# Pleurotus ostreatus Peptidyl-prolyl cis-trans isomerase (PLEOSDRAFT_1088739)

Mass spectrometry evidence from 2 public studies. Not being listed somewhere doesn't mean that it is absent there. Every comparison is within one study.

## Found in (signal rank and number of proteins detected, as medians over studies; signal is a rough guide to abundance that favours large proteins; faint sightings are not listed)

  cultured cells [no. 380 of 3500 (2 studies, 350 to 410)]

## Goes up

  xylose only vs glucose only as carbon source, in Pleurotus ostreatus mycelium grown in submerged culture: 1.7-fold (n=2)
  70% glucose/30% xylose vs glucose only as carbon source, in Pleurotus ostreatus mycelium grown in submerged culture: 1.6-fold (n=2)